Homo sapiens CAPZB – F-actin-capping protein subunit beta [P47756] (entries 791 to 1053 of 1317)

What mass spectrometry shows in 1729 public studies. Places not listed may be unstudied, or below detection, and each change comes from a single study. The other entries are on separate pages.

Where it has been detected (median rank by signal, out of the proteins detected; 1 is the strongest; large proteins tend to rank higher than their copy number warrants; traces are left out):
  imBMEP-A cells | #640 of 3500 (1 study)
  left atrium | #780 of 5300 (1 study)
  Flp-In T-REx 293 cells | #980 of 8300 (1 study)
  cultured adipocytes | #830 of 6000 (1 study)
  NB1 cells | #990 of 8300 (2 studies, 540 to 1400)
  LN-229 cells | #480 of 2000 (2 studies, 300 to 660)
  left ventricle | #770 of 5000 (5 studies, 450 to 870)
  KM12 cells | #800 of 5500 (2 studies, 780 to 830)
  SQ20B cells | #620 of 3200 (1 study)
  cardiac microtissue | #630 of 3300 (1 study)
  gingival epithelial cells | #370 of 1100 (1 study)
  lens | #330 of 880 (2 studies, 200 to 460)
  air-liquid interface bronchial epithelial cultures (Homo sapiens with Rhinovirus C) | #480 of 1900 (1 study)
  Huh7 cells (Homo sapiens with MERS coronavirus) | #920 of 6900 (1 study)
  maternal-fetal contact region | #390 of 1200 (1 study)
  C-28/I2 cells | #690 of 3800 (1 study)
  breast lobules | #340 of 900 (1 study)
  NLF cells | #670 of 3600 (1 study)
  anus | #580 of 2600 (1 study)
  cervix | #250 of 460 (1 study)
  BPH1 cells | #460 of 1600 (1 study)
  SiHa cells (Homo sapiens with Human papillomavirus type 16) | #720 of 3900 (1 study)
  3D intestinal model (Homo sapiens with Entamoeba histolytica) | #410 of 1200 (1 study)
  OVCAR-8 cells | #900 of 6000 (3 studies, 270 to 1000)
  glioblastoma stem cells | #630 of 2900 (2 studies, 320 to 940)
  testis | #730 of 3900 (2 studies, 300 to 1200)
  urinary bladder | #650 of 3100 (2 studies, 370 to 920)
  blastocyst | #890 of 5800 (1 study)
  Patu-T cells | #620 of 2800 (1 study)
  SU.86.86 cells | #1000 of 7900 (1 study)
  1411H cells | #540 of 2100 (1 study)
  SUIT-2.028 cells | #490 of 1700 (1 study)
  C3A cells | #700 of 3400 (1 study)
  HepaRG cells | #560 of 2200 (2 studies, 540 to 580)
  NUGC-4 cells | #570 of 2300 (1 study)
  hepatocyte-like cells | #680 of 3300 (1 study)
  umbilical artery | #270 of 500 (1 study)
  NB4 cells | #840 of 4900 (2 studies, 320 to 1400)
  gastric tumor stroma | #470 of 1500 (1 study)
  prostate tumor xenograft | #460 of 1500 (1 study)
  SaOS-2 cells | #880 of 5400 (2 studies, 190 to 1600)
  MDA-MB-436 cells | #490 of 1600 (1 study)
  bile duct | #820 of 4600 (1 study)
  saliva (microbial community with Homo sapiens) | #410 of 1100 (1 study)
  medulla oblongata | #670 of 2900 (1 study)
  cerebral thrombus | #290 of 530 (1 study)
  92-1 cells | #690 of 2900 (1 study)
  melanoma tumor | #660 of 2700 (1 study)
  chorionic villi | #430 of 1100 (2 studies, 300 to 560)
  PeTa cells | #790 of 3700 (1 study)
  ovary | #780 of 3600 (2 studies, 730 to 830)
  blood | #400 of 950 (3 studies, 230 to 480)
  bile | #590 of 2000 (2 studies, 420 to 760)
  gastric tumor tissue | #510 of 1500 (1 study)
  embryo | #450 of 1200 (1 study)
  liver spheroids | #800 of 3700 (2 studies, 750 to 860)
  dorsal subventricular zone | #370 of 770 (1 study)
  fibroblasts (Homo sapiens with Human betaherpesvirus 5) | #1100 of 6900 (1 study)
  TT cells | #1200 of 8100 (1 study)
  SiHa cells | #510 of 1400 (1 study)
  amniotic fluid cells | #560 of 1800 (3 studies, 550 to 620)
  seminal vesicle | #580 of 1800 (1 study)
  OV81.2 cells | #1100 of 7200 (1 study)
  UMRC-2 cells | #660 of 2400 (1 study)
  gingiva | #510 of 1400 (1 study)
  medial ganglionic eminence | #370 of 760 (1 study)
  oral squamous cell carcinoma tissue | #560 of 1700 (1 study)
  H1792 cells | #730 of 2900 (1 study)
  subplate | #390 of 830 (1 study)
  follicular fluid | #430 of 980 (1 study)
  differentiated SH-SY5Y cells | #500 of 1300 (1 study)
  trigeminal ganglion | #660 of 2300 (1 study)
  Purkinje cells | #810 of 3400 (1 study)
  AMO-1 cells | #880 of 3900 (2 studies, 510 to 1200)
  bronchoalveolar lavage fluid (Homo sapiens with Severe acute respiratory syndrome coronavirus 2) | #380 of 720 (1 study)
  intracranial artery | #290 of 420 (1 study)
  cerebellar white matter | #430 of 890 (1 study)
  mammary gland | #440 of 950 (1 study)
  sweat | #440 of 920 (2 studies, 430 to 450)
  ACH-3P cells | #740 of 2600 (1 study)
  hepatocytes | #870 of 3500 (7 studies, 560 to 1100)
  motor cortex | #810 of 3000 (1 study)
  lateral ganglionic eminence | #410 of 770 (1 study)
  intestine | #690 of 2200 (1 study)
  prostate cancer cells | #1300 of 7100 (3 studies, 710 to 1300)
  duodenum | #580 of 1500 (1 study)
  hepatocyte spheroids | #860 of 3200 (3 studies, 680 to 900)
  VM-Cub-1 cells | #740 of 2400 (1 study)
  small intestine epithelium | #450 of 890 (1 study)
  thyroid | #670 of 1900 (3 studies, 490 to 900)
  cerebellar cortex | #520 of 1100 (2 studies, 480 to 560)
  skull bone marrow | #1000 of 4300 (1 study)
  MDA-MB-231-LM2 cells | #1200 of 5600 (1 study)
  spinal cord | #450 of 820 (1 study)
  diffuse intrinsic pontine glioma cells | #810 of 2600 (1 study)
  KYSE-270 cells | #1400 of 8300 (1 study)
  C-33 A cells | #600 of 1400 (1 study)
  stem cell-derived islets | #1100 of 4700 (1 study)
  MDA-MB-435 cells | #730 of 2000 (1 study)
  triple-negative breast cancer cells | #780 of 2300 (1 study)
  bone marrow reticulocytes | #680 of 1700 (1 study)
  SCaBER cells | #1200 of 5400 (1 study)
  MCF7-TR cells | #590 of 1300 (1 study)
  blood plasma | #530 of 1000 (3 studies, 510 to 670)
  cultured breast cell line | #1400 of 6900 (1 study)
  hCMEC/D3 cells | #1200 of 5500 (2 studies, 260 to 2200)
  adrenal medulla | #840 of 2400 (1 study)
  inner limiting membrane | #450 of 670 (1 study)
  coronary artery | #520 of 880 (1 study)
  striatum | #520 of 840 (1 study)
  NBL-S cells | #1100 of 3900 (1 study)
  intervertebral disc | #700 of 1400 (1 study)
  skin dermal-epidermal junction | #570 of 920 (1 study)
  H1944 cells | #980 of 2700 (1 study)
  urine | #880 of 2100 (6 studies, 310 to 1600)
  decidua | #850 of 1900 (1 study)
  low-grade serous ovarian cancer cells | #1100 of 3400 (1 study)
  CHP-212 cells | #880 of 1900 (1 study)
  HFF cells infected with parasites (Toxoplasma gondii with Homo sapiens) | #1300 of 4000 (1 study)
  inner annulus fibrosus | #630 of 970 (1 study)
  intracellular in epithelial cells (Pseudomonas aeruginosa with Homo sapiens) | #1300 of 4200 (1 study)
  appendix | #950 of 2000 (1 study)
  outer annulus fibrosus | #820 of 1500 (1 study)
  infected red blood cells (Plasmodium falciparum with Homo sapiens) | #930 of 1900 (1 study)
  PEO1 cells | #1700 of 6300 (1 study)
  COR-L24 cells | #2000 of 8500 (1 study)
  NCI-H292 cells | #980 of 2000 (1 study)
  IMR-32 cells | #1200 of 3200 (1 study)
  dental plaque (microbial community with Homo sapiens) | #1200 of 2500 (1 study)
  right ventricle myocardium | #1200 of 2600 (1 study)
  muscle-tendon tissue | #1400 of 3000 (1 study)
  OV231 cells | #2200 of 7200 (1 study)
  CA1 region of hippocampus | #2200 of 5300 (1 study)
  entorhinal cortex | #2100 of 4800 (1 study)
  perirhinal cortex | #2400 of 4900 (1 study)
  hippocampal graft (Homo sapiens with Mus musculus) | #4700 of 7600 (1 study)

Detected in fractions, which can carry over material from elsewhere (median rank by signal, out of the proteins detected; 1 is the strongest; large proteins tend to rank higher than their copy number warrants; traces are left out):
  THP-1 macrophages, lipid droplets | #43 of 1600 (1 study)
  IMR-90 cells, soluble fraction | #110 of 7100 (1 study)
  engineered vascular tissue, ECM-enriched extract (guanidine) | #130 of 7800 (1 study)
  foreskin fibroblasts, nucleus | #120 of 4500 (1 study)
  cancer-associated myofibroblasts, culture medium | #64 of 1000 (1 study)
  iPSC-derived cardiac fibroblast matrix, decellularized extracellular matrix | #160 of 5700 (1 study)
  activated naive B cells, nucleus | #20 of 86 (1 study)
  neutrophils, cytosol | #71 of 980 (2 studies, 65 to 77)
  K562 cells, lysosomal insoluble fraction | #140 of 3600 (1 study)
  engineered vascular tissue, soluble extract | #210 of 8100 (1 study)
  lung, soluble fraction | #120 of 2300 (1 study)
  K562 cells, NP-40-soluble fraction | #180 of 5400 (1 study)
  HUVEC, culture medium | #140 of 3100 (1 study)
  iPSC-derived astrocytes, culture medium | #140 of 3100 (1 study)
  3D bone model, culture medium | #130 of 2300 (1 study)
  THP-1 cells, culture medium | #120 of 2000 (1 study)
  N/TERT keratinocytes, cell surface | #150 of 2800 (1 study)
  PLB-985 cells, extracellular vesicles (Homo sapiens with Aspergillus fumigatus) | #120 of 1500 (1 study)
  PLB-985 cells, extracellular vesicles | #120 of 1500 (1 study)
  Huh7 cells, cytoplasm | #230 of 5700 (1 study)
  platelets, extracellular vesicles | #88 of 810 (1 study)
  MDS-L cells, nucleus | #150 of 2400 (1 study)
  HIPEC cells, extracellular vesicles | #150 of 2200 (1 study)
  THP-1 macrophages, culture medium | #110 of 1200 (3 studies, 58 to 180)
  A549 cells, early endosomes (Homo sapiens with Influenza A virus) | #290 of 7400 (1 study)
  foreskin fibroblasts, cytoplasm | #260 of 5900 (1 study)
  BxPC-3 cells, culture medium | #170 of 2600 (1 study)
  HPDE cells, culture medium | #150 of 2000 (1 study)
  MDA-MB-231 cells, cytosol | #220 of 4200 (1 study)
  cerebral cortex, microvessels | #270 of 6100 (1 study)
  appendix, lysosome-enriched fraction | #160 of 2100 (1 study)
  HIPEC cells, extracellular vesicles (Homo sapiens with Human betaherpesvirus 5) | #170 of 2300 (1 study)
  HEK293F cells, nucleus | #270 of 5100 (1 study)
  MIA PaCa-2 cells, soluble fraction | #170 of 2000 (1 study)
  myotubes, culture medium | #190 of 2500 (1 study)
  Huh7 cells, culture medium | #140 of 1400 (1 study)
  fibroblasts, cytosol | #300 of 6100 (1 study)
  blood plasma, depleted of abundant proteins | #210 of 3000 (3 studies, 160 to 590)
  fibroblasts, cytosol (Homo sapiens with Murine respirovirus) | #310 of 5900 (1 study)
  neutrophils, neutrophil extracellular traps | #100 of 640 (1 study)
  LS1034 cells, culture medium | #300 of 5700 (1 study)
  iPSC-derived astrocytes, extracellular vesicles | #240 of 3600 (1 study)
  MOLM-14 cells, extracellular vesicles | #220 of 2800 (1 study)
  hemodialysis filter membrane eluate, eluate | #130 of 1000 (1 study)
  bronchial epithelial cells, mucus | #260 of 4000 (1 study)
  trophectoderm stem cells, extracellular vesicles | #200 of 2300 (1 study)
  BEAS-2B cells, cytoplasm | #260 of 3800 (1 study)
  circulating angiogenic cells, culture medium | #140 of 1100 (1 study)
  HEK293F cells, cytosol | #230 of 2900 (1 study)
  H1299 cells, extracellular vesicles | #110 of 640 (1 study)
  U937 cells, culture medium | #200 of 2100 (1 study)
  A549 cells, late endosomes (Homo sapiens with Influenza A virus) | #360 of 7200 (1 study)
  seminal plasma, extracellular vesicles | #200 of 2200 (1 study)
  BLaER1 cells, chromatin | #300 of 4800 (1 study)
  brain microvascular endothelial cells, extracellular vesicles | #200 of 2200 (2 studies, 160 to 250)
  glioblastoma cells, mitochondria-associated membranes | #380 of 7500 (1 study)
  bronchoalveolar lavage fluid, depleted of abundant proteins | #180 of 1700 (1 study)
  HEK293T cells, microsomes | #360 of 6400 (1 study)
  nasal epithelial cells, mucus | #280 of 4000 (1 study)
  breast cancer cell lines, culture medium | #170 of 1500 (1 study)
  CD4+ T cells, extracellular vesicles | #140 of 1000 (1 study)
  MCF10A cells, extracellular vesicles | #210 of 2100 (1 study)
  PANC-1 cells, culture medium | #220 of 2200 (2 studies, 150 to 290)
  HCT116 cells, extracellular vesicles | #200 of 1800 (1 study)
  OE21 cells, culture medium | #160 of 1200 (1 study)
  regulatory T cells, extracellular vesicles | #140 of 840 (1 study)
  iPSC-derived astrocytes, extracellular vesicles (Homo sapiens with JC polyomavirus) | #290 of 3600 (1 study)
  MDA-MB-231 cells, nucleus | #330 of 4600 (1 study)
  ASC52telo cells, extracellular vesicles | #290 of 3700 (1 study)
  MIA PaCa-2 cells, culture medium | #250 of 2600 (2 studies, 220 to 270)
  HT-29 cells, extracellular vesicles | #240 of 2300 (1 study)
  kidney organoids, cellular fraction | #320 of 4100 (1 study)
  KG-1a cells, SMA-resistant membranes | #250 of 2700 (1 study)
  HEK293 cells, cytosol | #230 of 2200 (2 studies, 140 to 320)
  fetal cortex cerebroids, cellular CHAPS-soluble fraction | #260 of 2700 (1 study)
  brain microvascular endothelial cells, culture medium | #210 of 1700 (1 study)
  BJ fibroblasts, protein aggregates | #200 of 1500 (1 study)
  Caco-2 cells, extracellular vesicles | #210 of 1700 (1 study)
  MDA-MB-468 cells, culture medium | #250 of 2400 (1 study)
  IGR37 cells, insoluble secretome fraction | #100 of 420 (1 study)
  blood, depleted of abundant proteins | #170 of 1100 (1 study)
  pancreatic cancer cells, culture medium | #190 of 1300 (1 study)
  Jurkat cells, extracellular vesicles | #290 of 3100 (2 studies, 110 to 470)
  DiFi cells, supermeres | #170 of 1100 (2 studies, 130 to 210)
  keratinocytes, integrin adhesion complexes | #200 of 1500 (1 study)
  HEK293F cells, cytoplasm | #400 of 5700 (1 study)
  DiFi cells, extracellular nanoparticles | #190 of 1300 (1 study)
  T128 cells, cell surface | #280 of 2800 (1 study)
  SW480 cells, extracellular vesicles | #220 of 1600 (2 studies, 130 to 300)
  BEAS-2B cells, nucleus | #320 of 3600 (1 study)
  pancreatic ductal adenocarcinoma cells, secretome | #300 of 3100 (1 study)
  MDA-MB-231 cells, culture medium | #260 of 2300 (2 studies, 250 to 280)
  HCT116 cells, culture medium | #270 of 2400 (2 studies, 240 to 300)
  pancreatic stellate cells, culture medium | #250 of 2100 (1 study)
  K562 cells, lysosomes | #340 of 3700 (1 study)
  SiHa cells, cytoplasm | #260 of 2200 (1 study)
  KE-37 cells, centrosomes | #300 of 3000 (1 study)
  monocyte-derived macrophages, culture medium | #170 of 930 (1 study)
  virions (Human betaherpesvirus 5 with Homo sapiens) | #270 of 2300 (2 studies, 230 to 300)
  saliva, extracellular vesicles | #190 of 1100 (1 study)
  kidney organoids, extracellular matrix | #340 of 3500 (1 study)
  HUVEC, extracellular vesicles (Homo sapiens with Zika virus) | #150 of 660 (1 study)
  apoptotic bodies, extracellular vesicles | #270 of 2200 (1 study)
  HNSCC cell lines, culture medium | #320 of 3000 (1 study)
  LN-308 cells, culture medium | #190 of 1100 (1 study)
  coronary artery endothelial cells, nucleus | #200 of 1200 (1 study)
  COLO 205 cells, culture medium | #280 of 2200 (1 study)
  MCF-7 cells, extracellular vesicles | #280 of 2100 (3 studies, 270 to 300)
  brain, total lysate | #200 of 1100 (1 study)
  U2OS cells, microtubule-enriched residue | #320 of 2800 (1 study)
  LoVo cells, culture medium | #280 of 2100 (1 study)
  16HBE14o- cells, microvesicles | #380 of 3800 (1 study)
  HT-29 cells, culture medium | #290 of 2200 (1 study)
  glioblastoma cells, culture medium | #300 of 2400 (1 study)
  blood plasma, extracellular vesicles | #240 of 1500 (5 studies, 170 to 290)
  HCT116 cells, membranes | #380 of 3800 (1 study)
  HEK293 cells, soluble fraction | #410 of 4300 (1 study)
  pancreatic cancer stem cells, culture medium | #240 of 1400 (1 study)
  LoVo cells, extracellular vesicles | #280 of 2000 (1 study)
  NB-EBC1 cells, plasma membrane | #450 of 5000 (1 study)
  HepG2 cells, culture medium | #210 of 1100 (1 study)
  keratinocytes, culture medium | #260 of 1600 (1 study)
  SW480 cells, culture medium | #390 of 3700 (2 studies, 360 to 410)
  skin, cellular extract | #250 of 1500 (1 study)
  activated naive B cells, cytoplasm | #160 of 560 (1 study)
  COLO 205 cells, extracellular vesicles | #300 of 2100 (1 study)
  RKO cells, culture medium | #310 of 2200 (1 study)